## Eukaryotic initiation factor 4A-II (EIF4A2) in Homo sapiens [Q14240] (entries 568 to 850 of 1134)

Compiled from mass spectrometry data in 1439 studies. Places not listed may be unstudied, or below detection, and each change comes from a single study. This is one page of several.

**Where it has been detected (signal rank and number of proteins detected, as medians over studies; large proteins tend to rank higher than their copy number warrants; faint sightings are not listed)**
P12-ICHIKAWA cells — rank 1200 of 3300 (1 study)
SGBS preadipocytes — rank 1000 of 2600 (1 study)
colorectal cancer organoids — rank 1600 of 6200 (3 studies, 1300 to 2500)
PANC-1 cells — rank 1600 of 5900 (7 studies, 120 to 2700)
adrenal medulla — rank 1000 of 2400 (1 study)
HepaRG cells — rank 960 of 2200 (3 studies, 680 to 1500)
SW620 cells — rank 1700 of 6700 (4 studies, 1100 to 1900)
H1299 cells — rank 1500 of 5700 (2 studies, 1500 to 1600)
BLM cells — rank 1800 of 7700 (1 study)
KARPAS-45 cells — rank 1200 of 3400 (1 study)
bronchial epithelial cells (Homo sapiens with Severe acute respiratory syndrome-related coronavirus) — rank 1500 of 5400 (1 study)
stem cell-derived cerebral organoids — rank 1500 of 5600 (1 study)
HEK293T cells — rank 1500 of 5300 (45 studies, middle half 1200 to 2300)
bone marrow — rank 1300 of 3800 (2 studies, 840 to 1700)
C1R cells — rank 970 of 2200 (1 study)
THP-1 cells (Homo sapiens with Semliki Forest virus) — rank 1500 of 4900 (1 study)
pancreatic neuroendocrine neoplasm — rank 1700 of 7000 (1 study)
NB4 cells — rank 1400 of 4900 (2 studies, 1400 to 1500)
monocyte-derived macrophages — rank 1600 of 5700 (7 studies, 230 to 2100)
alveoli — rank 780 of 1400 (1 study)
bronchial epithelial cells (Homo sapiens with Severe acute respiratory syndrome coronavirus 2) — rank 1500 of 5400 (1 study)
RPE1 cells — rank 1100 of 3000 (6 studies, 270 to 2300)
bronchial epithelial cells — rank 1400 of 4600 (2 studies, 1200 to 1600)
microglia — rank 1800 of 7200 (1 study)
endometrial stromal cells — rank 740 of 1300 (1 study)
Huh7 xenograft tumor (Homo sapiens with Mus musculus) — rank 1400 of 4400 (1 study)
jejunal enteroids — rank 1700 of 6700 (1 study)
dermal lymphatic endothelial cells — rank 1400 of 4600 (1 study)
Mono-Mac-6 cells — rank 1600 of 6000 (1 study)
MV4-11 cells — rank 1700 of 6300 (6 studies, 61 to 3600)
HPB-ALL cells — rank 1200 of 3200 (1 study)
MelJuSo cells — rank 1500 of 5000 (2 studies, 830 to 2200)
iPSC-derived endothelial cells — rank 1700 of 6700 (1 study)
pericytes (Homo sapiens with Severe acute respiratory syndrome coronavirus 2) — rank 1700 of 6500 (1 study)
breast — rank 1100 of 2600 (5 studies, 280 to 1700)
HFFF2 cells (Homo sapiens with Human betaherpesvirus 5) — rank 1800 of 6800 (1 study)
22Rv1 cells — rank 1500 of 5100 (7 studies, 850 to 2000)
T-ALL cells — rank 1800 of 7500 (1 study)
MD55A3 cells — rank 1900 of 7700 (1 study)
differentiated SH-SY5Y cells — rank 780 of 1300 (1 study)
dermal microvascular endothelial cells — rank 1800 of 6700 (2 studies, 1400 to 2100)
SK-MEL-239 cells — rank 1500 of 4700 (1 study)
MRC-5 cells (Homo sapiens with Simian adenovirus Y25 with Severe acute respiratory syndrome coronavirus 2) — rank 1700 of 5900 (1 study)
Huh7 cells (Homo sapiens with Zika virus) — rank 920 of 1800 (1 study)
Burkitt lymphoma tumor — rank 1500 of 4900 (1 study)
bladder cancer cell lines — rank 1500 of 4900 (1 study)
1321N1 cells — rank 2200 of 11000 (1 study)
intracellular in epithelial cells (Pseudomonas aeruginosa with Homo sapiens) — rank 1400 of 4200 (1 study)
glioblastoma cells — rank 1300 of 3600 (7 studies, 860 to 2100)
MOLT-4 cells — rank 1600 of 5600 (2 studies, 1600 to 1700)
ERα-CALUX cells — rank 1500 of 4700 (1 study)
SNU-423 cells — rank 1800 of 6600 (1 study)
SNU-C5 cells (Homo sapiens with Escherichia coli) — rank 2100 of 9100 (1 study)
LS1034 cells — rank 1900 of 7900 (1 study)
OCI-Ly1 cells — rank 2000 of 7900 (1 study)
H4 cells — rank 1600 of 5100 (1 study)
monocyte-derived dendritic cells — rank 1000 of 2100 (1 study)
hTERT-BJ-5ta fibroblasts — rank 1100 of 2300 (1 study)
T-REx-293 cells — rank 1900 of 7100 (2 studies, 1100 to 2700)
HEK293 Flp-In cells — rank 2100 of 8400 (1 study)
AGS cells — rank 1600 of 5300 (3 studies, 1300 to 1700)
SD-1 cells — rank 1700 of 5700 (1 study)
WPMY-1 cells — rank 1200 of 3100 (1 study)
U251 cells — rank 1700 of 5400 (3 studies, 1700 to 2300)
CD4+ CAR-T cells — rank 1600 of 5100 (1 study)
TEX cells — rank 1900 of 6800 (1 study)
U937 cells — rank 1700 of 5400 (6 studies, 1300 to 2000)
esophageal epithelium — rank 1200 of 2500 (1 study)
GSC456 glioblastoma stem cells — rank 1900 of 7000 (1 study)
SK-N-SH cells — rank 1300 of 3300 (1 study)
A549 cells (Homo sapiens with Severe acute respiratory syndrome coronavirus 2) — rank 1400 of 3600 (3 studies, 320 to 1900)
skull — rank 1500 of 4200 (2 studies, 1200 to 1800)
iPSC-derived neuronal cells — rank 2000 of 7600 (1 study)
tumor pericytes — rank 1800 of 5600 (1 study)
lung microvascular endothelial cells — rank 1600 of 4600 (1 study)
blood — rank 1400 of 3400 (1 study)
SNU-C5 cells — rank 2100 of 8000 (1 study)
A549-ACE2 cells (Homo sapiens with Severe acute respiratory syndrome-related coronavirus) — rank 1800 of 5700 (1 study)
cancer-associated fibroblasts — rank 1900 of 6700 (2 studies, 1200 to 2700)
outer annulus fibrosus — rank 920 of 1500 (1 study)
LNCaP-abl cells — rank 1000 of 1900 (1 study)
blood neutrophils — rank 1500 of 4000 (7 studies, 630 to 2200)
meninges — rank 1300 of 2800 (2 studies, 1200 to 1300)
infected red blood cells (Plasmodium falciparum with Homo sapiens) — rank 1000 of 1900 (1 study)
olfactory neuroepithelial cells — rank 1300 of 2900 (1 study)
SK-N-SH cells (Homo sapiens with Japanese encephalitis virus) — rank 1400 of 3200 (1 study)
H226 cells — rank 1400 of 3100 (1 study)
HFE cells — rank 990 of 1700 (1 study)
astrocytes (Homo sapiens with Severe acute respiratory syndrome coronavirus 2) — rank 1800 of 5600 (1 study)
tumor-associated macrophages — rank 1700 of 4700 (2 studies, 1200 to 2100)
dermal interstitial fluid — rank 870 of 1300 (1 study)
Expi293F cells — rank 1400 of 3400 (1 study)
SK-N-SH cells (Homo sapiens with West Nile virus) — rank 1400 of 3200 (1 study)
SK-N-BE(2)-C cells — rank 1700 of 4700 (1 study)
pluripotent stem cells — rank 1800 of 5600 (1 study)
aortic smooth muscle cells — rank 1800 of 5300 (1 study)
HFF-1 cells (Homo sapiens with Monkeypox virus) — rank 1400 of 3000 (1 study)
nasal secretions — rank 920 of 1400 (1 study)
sputum — rank 1100 of 1800 (1 study)
GP2d cells — rank 2000 of 6200 (1 study)
neutrophils — rank 1400 of 3100 (4 studies, 1200 to 1700)
MCF10A cells — rank 1900 of 6000 (8 studies, middle half 1000 to 2900)
UM-UC-3 cells — rank 1600 of 4100 (2 studies, 1500 to 1700)
adipocytes — rank 1500 of 3700 (2 studies, 1500 to 1600)
RKO cells — rank 1800 of 5200 (9 studies, middle half 1500 to 2500)
activated CD4+ T cells — rank 1500 of 3400 (1 study)
MRC-5 cells — rank 1500 of 3500 (3 studies, 860 to 2100)
podocytes — rank 1300 of 2700 (2 studies)
KBM-7 cells — rank 2200 of 7500 (1 study)
placental villi — rank 1400 of 3200 (1 study)
glioblastoma stem cells — rank 1500 of 3400 (1 study)
H460 cells — rank 2100 of 6500 (1 study)
HFE145 cells — rank 1200 of 2400 (1 study)
C3A cells — rank 1500 of 3400 (1 study)
luminal progenitor cells — rank 2000 of 5800 (1 study)
CFPAC-1 cells — rank 1200 of 2200 (2 studies, 1100 to 1300)
acute myeloid leukemia cells — rank 1700 of 4300 (1 study)
placental villi (Homo sapiens with Zika virus) — rank 1500 of 3200 (1 study)
N/TERT keratinocytes — rank 1800 of 4700 (1 study)
ovarian clear cell carcinoma cells — rank 2000 of 6100 (1 study)
cancer cell lines — rank 2100 of 6900 (2 studies, 2100 to 2200)
RD cells (Homo sapiens with Enterovirus A71) — rank 1300 of 2600 (1 study)
glioma stem cells — rank 2200 of 7000 (3 studies, 1700 to 2600)
HFFF2 cells — rank 2100 of 6700 (1 study)
dermis — rank 1300 of 2500 (2 studies, 1200 to 1400)
T24 cells — rank 2000 of 5700 (3 studies, 42 to 3400)
stem cell-derived islets — rank 1800 of 4700 (1 study)
MCF-7 cells — rank 1800 of 4600 (25 studies, middle half 1500 to 2400)
Patu-T cells — rank 1400 of 2800 (1 study)
colon cancer cells — rank 2000 of 6100 (1 study)
lymph node perfusate — rank 1000 of 1500 (1 study)
LS174T cells — rank 2000 of 6000 (1 study)
THP-1 cells (Homo sapiens with Mycobacterium marinum) — rank 1500 of 3100 (1 study)
LN-229 cells — rank 1400 of 2900 (1 study)
AsPC-1 cells — rank 1900 of 5300 (2 studies, 1400 to 2400)
astrocytes (Homo sapiens with Human immunodeficiency virus 1 with Severe acute respiratory syndrome coronavirus 2) — rank 2000 of 5600 (1 study)
Huh7 cells (Homo sapiens with MERS coronavirus) — rank 2200 of 6900 (1 study)
H1944 cells — rank 1400 of 2700 (1 study)
valve interstitial cells — rank 2300 of 7600 (1 study)
iPSC-derived cardioids — rank 1800 of 4600 (1 study)
H292 cells — rank 1100 of 1700 (1 study)
pancreatic cancer cells — rank 2300 of 7000 (2 studies, 1700 to 2800)
ascending colon — rank 1300 of 2300 (1 study)
MOLT-16 cells — rank 1600 of 3400 (1 study)
hepatic progenitor cells — rank 1600 of 3400 (1 study)
alveolar type 2 epithelial cells — rank 1400 of 2600 (1 study)
RPMI-8226 cells — rank 2200 of 6200 (2 studies, 1200 to 3100)
MCF7 and T47D cells — rank 2400 of 7400 (1 study)
Hs 766T cells — rank 1400 of 2400 (2 studies, 1300 to 1400)
A549-ACE2 cells — rank 2100 of 5700 (3 studies, 2000 to 3400)
LNCaP AI cells — rank 2300 of 6700 (1 study)
low-density neutrophils — rank 1600 of 3200 (1 study)
CD8+ CAR-T cells — rank 2200 of 6400 (1 study)
EA.hy926 cells — rank 2500 of 7900 (2 studies, 1700 to 3300)
H9 embryonic stem cells — rank 1900 of 4600 (1 study)
HCCLM3 cells — rank 2200 of 5800 (1 study)
MDA-MB-415 cells — rank 1800 of 4000 (1 study)
macrophages — rank 1800 of 3900 (1 study)
SK-BR-3 cells — rank 2100 of 5600 (3 studies, 1700 to 2400)
RH36 cells — rank 1800 of 4300 (1 study)
OCI-AML5 cells — rank 2200 of 5900 (1 study)
NCI-H292 cells — rank 1300 of 2000 (1 study)
A549-ACE2 cells (Homo sapiens with Severe acute respiratory syndrome coronavirus 2) — rank 2200 of 5700 (3 studies, 1700 to 3300)
ECRF24 cells — rank 1600 of 3300 (1 study)
SCC13 cells — rank 1900 of 4400 (1 study)
NCI-H23 cells — rank 2100 of 5400 (2 studies, 340 to 3900)
stratum corneum — rank 1700 of 3500 (1 study)
RT-112 cells — rank 1500 of 2600 (2 studies, 1300 to 1600)
subcutaneous adipose tissue — rank 1800 of 3900 (3 studies, 410 to 2600)
HPAC cells — rank 1400 of 2400 (3 studies, 1300 to 2400)
metastatic pancreatic ductal adenocarcinoma tumor — rank 2400 of 7000 (1 study)
293T cells — rank 2100 of 5400 (2 studies, 1400 to 2800)
OV81.2 cells — rank 2500 of 7200 (1 study)
BxPC-3 cells — rank 1600 of 2800 (4 studies, 170 to 1700)
internal thoracic artery endothelial cells — rank 1600 of 3000 (1 study)
melanoma tumor — rank 1500 of 2700 (1 study)
A549 cells — rank 2400 of 6300 (24 studies, middle half 1400 to 2700)
U1 cells (Homo sapiens with Human immunodeficiency virus 1) — rank 2400 of 6400 (1 study)
prostate cancer organoids — rank 2500 of 7100 (1 study)
H441 cells — rank 2600 of 7700 (2 studies, 1700 to 3600)
AMO-1 cells — rank 2200 of 5300 (1 study)
HCA2 fibroblasts — rank 1300 of 2000 (1 study)
cultured adipocytes — rank 2300 of 6000 (1 study)
monocytes (Homo sapiens with Zika virus) — rank 1600 of 2800 (1 study)
diffuse intrinsic pontine glioma cells — rank 1600 of 2600 (1 study)
hematopoietic stem cells — rank 1800 of 3500 (1 study)
cholangiocytes — rank 2700 of 7500 (1 study)
prostate cancer cells — rank 2800 of 8400 (2 studies, 2200 to 3500)
UPMD2 cells — rank 1700 of 3200 (1 study)
uterine fluid — rank 1500 of 2400 (1 study)
trophoblast stem cells — rank 2300 of 5200 (2 studies, 2000 to 2600)
SUIT-2 cells — rank 1500 of 2300 (2 studies, 1300 to 1700)
iPSC-derived microglia — rank 2200 of 4800 (4 studies, 1400 to 3500)
NLF cells — rank 1900 of 3600 (1 study)
NUGC cells — rank 1500 of 2200 (1 study)
Huh7 cells (Homo sapiens with Severe acute respiratory syndrome coronavirus 2) — rank 2400 of 5900 (2 studies, 2300 to 2600)
SeAx cells — rank 1900 of 3500 (1 study)
imBMEP-A cells — rank 1900 of 3500 (1 study)
HGEK-16 gingival keratinocytes (Homo sapiens with Aggregatibacter aphrophilus with Aggregatibacter actinomycetemcomitans) — rank 1900 of 3300 (1 study)
kidney tubules — rank 2300 of 5000 (1 study)
SCC61 cells — rank 1900 of 3300 (1 study)
choroid plexus organoids — rank 2600 of 6300 (1 study)
NBL-S cells — rank 2000 of 3900 (1 study)
SW48 cells — rank 1900 of 3400 (1 study)
urothelial tumor cells — rank 2000 of 3700 (1 study)
iPSC-derived macrophages — rank 2200 of 4500 (4 studies, 1600 to 4800)
HGEK-16 gingival keratinocytes (Homo sapiens with Aggregatibacter aphrophilus) — rank 1900 of 3300 (1 study)
WM239A cells — rank 2800 of 7200 (1 study)
RC-K8 cells — rank 3000 of 7800 (1 study)
ACH-3P cells — rank 1700 of 2600 (1 study)
293T cells (Homo sapiens with Severe acute respiratory syndrome coronavirus 2) — rank 2900 of 7600 (1 study)
143B cells — rank 2300 of 4500 (1 study)
amniotic fluid cells — rank 1800 of 2700 (1 study)
OCI-AML3 cells — rank 2200 of 4300 (3 studies, 1500 to 2500)
HGEK-16 gingival keratinocytes (Homo sapiens with Aggregatibacter actinomycetemcomitans) — rank 2000 of 3300 (1 study)
HEK293T cells (Homo sapiens with Severe acute respiratory syndrome coronavirus 2) — rank 2500 of 5200 (1 study)
OMM2.5 cells — rank 2000 of 3400 (1 study)
SK-HEP-1 cells — rank 2100 of 3600 (1 study)
HGEK-16 gingival keratinocytes — rank 1900 of 3100 (1 study)
proximal tubular epithelial cells — rank 2800 of 6400 (1 study)
spleen — rank 2000 of 3200 (1 study)
HK-2 cells (Homo sapiens with Severe acute respiratory syndrome coronavirus 2) — rank 2300 of 4300 (1 study)
MEL202 R625G-DEG cells — rank 3100 of 7900 (1 study)
Flp-In 293 cells — rank 3100 of 7700 (1 study)
A549 cells (Homo sapiens with Human adenovirus C serotype 5) — rank 2600 of 5600 (1 study)
A375 cells — rank 2700 of 5800 (9 studies, middle half 2000 to 3600)
SU.86.86 cells — rank 3100 of 7900 (1 study)
HSMM-C3 cells — rank 2300 of 4100 (1 study)
SW480 and SW620 cells — rank 2200 of 3700 (1 study)
D283 Med cells — rank 3500 of 9600 (1 study)
naive pluripotent stem cells — rank 2300 of 4300 (1 study)
KMS-34 cells — rank 2400 of 4700 (1 study)
LM2 cells — rank 3100 of 7400 (1 study)
HBEC3-KT cells — rank 2500 of 4600 (1 study)
monocytes — rank 2100 of 3400 (2 studies, 1600 to 2600)
HLE-B3 cells — rank 2500 of 4600 (1 study)
SUP-T1 cells — rank 2000 of 3100 (1 study)
SIG-M5 cells — rank 2900 of 5800 (1 study)
A-498 cells — rank 3300 of 7400 (1 study)
motor cortex — rank 2100 of 3000 (1 study)
hESC-derived organoids — rank 3200 of 7200 (1 study)
A549 cells (Homo sapiens with Influenza A virus) — rank 2900 of 5600 (3 studies, 2400 to 2900)
OMM2.3 cells — rank 2200 of 3300 (1 study)
HSC-6 cells — rank 2200 of 3200 (1 study)
AC16 cells (Homo sapiens with Severe acute respiratory syndrome coronavirus 2) — rank 2700 of 4400 (1 study)
urothelial tumoroids — rank 2500 of 3800 (1 study)
NCI-H1650 cells — rank 2300 of 3300 (1 study)
HUVEC-CS cells — rank 3200 of 5900 (1 study)
low-grade serous ovarian carcinoma cell lines — rank 3100 of 5500 (1 study)
LM3 cells — rank 3000 of 5300 (1 study)
CuFi-5 cells — rank 2500 of 3700 (1 study)
A549-hACE2 cells — rank 3400 of 6700 (1 study)
A549 cells (Homo sapiens with Influenza B virus) — rank 3100 of 5300 (1 study)
VL-17A cells — rank 3400 of 6100 (1 study)
cultured breast cell line — rank 3600 of 6900 (1 study)
A549-hACE2 cells (Homo sapiens with Severe acute respiratory syndrome coronavirus 2) — rank 3500 of 6700 (1 study)
A549 cells (Homo sapiens with Simian adenovirus Y25 with Severe acute respiratory syndrome coronavirus 2) — rank 3500 of 6400 (1 study)
PEO1 cells — rank 3500 of 6300 (1 study)
A375R cells — rank 3300 of 5600 (1 study)
SK-N-SH cells (Homo sapiens with Severe acute respiratory syndrome coronavirus 2) — rank 3100 of 4600 (1 study)
tumor — rank 3700 of 6200 (1 study)
embryoid bodies — rank 4000 of 7200 (1 study)
1BR3-hTERT cells — rank 4200 of 7400 (1 study)
OV231 cells — rank 4400 of 7200 (1 study)

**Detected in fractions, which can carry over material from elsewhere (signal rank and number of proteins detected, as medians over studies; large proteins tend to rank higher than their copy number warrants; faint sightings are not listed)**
vascular smooth muscle cells, extracellular vesicles — rank 66 of 3900 (1 study)
K562 cells, lysosomal insoluble fraction — rank 78 of 3600 (1 study)
HEK293T cells, microsomes — rank 140 of 6400 (1 study)
subventricular zone, extracellular matrix — rank 48 of 700 (1 study)
pancreatic cancer cells, culture medium — rank 92 of 1300 (1 study)
H69AR cells, membranes — rank 75 of 830 (1 study)
NCCIT cells, membranes — rank 150 of 3400 (1 study)
frontal cortex, extracellular matrix — rank 80 of 900 (1 study)
HPDE6-C7 cells, cell-derived extracellular matrix — rank 82 of 570 (1 study)
pancreatic cancer stem cells, culture medium — rank 130 of 1400 (1 study)
retina, extracellular vesicles — rank 130 of 1300 (1 study)
BJ fibroblasts, protein aggregates — rank 140 of 1500 (1 study)
amniotic epithelial cells, culture medium — rank 110 of 890 (1 study)
fibroblasts, cytosol — rank 290 of 6100 (1 study)
fibroblasts, cytosol (Homo sapiens with Murine respirovirus) — rank 290 of 5900 (1 study)
cerebral cortex, microvessels — rank 300 of 6100 (1 study)
fibroblasts, organelles (Homo sapiens with Murine respirovirus) — rank 320 of 6700 (1 study)
fibroblasts, organelles — rank 360 of 6700 (1 study)
frontal cortex, sarkosyl-insoluble fraction — rank 210 of 2100 (1 study)